## Superkiller protein 3 (SKI3), Saccharomyces cerevisiae

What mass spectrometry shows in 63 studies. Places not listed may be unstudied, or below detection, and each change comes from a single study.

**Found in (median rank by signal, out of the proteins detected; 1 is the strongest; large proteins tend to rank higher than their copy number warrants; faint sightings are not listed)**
- cultured cells — rank 1200 of 3400 (59 studies, middle half 870 to 1500)

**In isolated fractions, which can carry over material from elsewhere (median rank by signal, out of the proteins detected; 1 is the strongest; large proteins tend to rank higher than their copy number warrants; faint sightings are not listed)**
- cultured cells, crude membranes — rank 270 of 3500 (1 study)
- cultured cells, ribosomes — rank 220 of 1900 (1 study)
- cultured cells, carbonate-washed membranes — rank 370 of 2900 (1 study)
- cultured cells, monosome fraction F1 — rank 300 of 1000 (1 study)
- cultured cells, chromatin — rank 700 of 4300 (2 studies)
- cultured cells, 78,000 g pellet — rank 580 of 2800 (1 study)
- cultured cells, insoluble fraction — rank 730 of 3000 (2 studies, 620 to 840)

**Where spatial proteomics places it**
- cytosol — yeast cells

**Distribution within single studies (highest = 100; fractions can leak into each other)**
- fractions of cultured cells: crude membranes 100, carbonate-washed membranes 85, whole 58, ER membranes, Rtn1 immunoisolation 49
- fractions of cultured cells: 78,000 g pellet 100, 24,000 g pellet 49, 12,000 g pellet 30, cytosol 28, down to 6,000 g pellet 20

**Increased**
- 37 °C for 60 min vs 25 °C, Hsf1-depleted Msn2/4-deleted cells — Saccharomyces cerevisiae cells — 2.6-fold (n=3)
- Hsf1 depletion with Msn2/Msn4 deletion vs wild type, at 37 °C for 60 min — Saccharomyces cerevisiae cells — 2.1-fold (n=3)

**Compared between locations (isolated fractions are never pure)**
- Elo3-isolated ER membranes vs whole cell lysate — Saccharomyces cerevisiae cells expressing Elo3 bait grown in SCD complete medium — 1.7-fold higher (n=3)
- Rtn1-isolated ER membranes vs whole cell lysate — Saccharomyces cerevisiae cells expressing Rtn1 bait grown in SCD complete medium — 1.4-fold higher (n=3)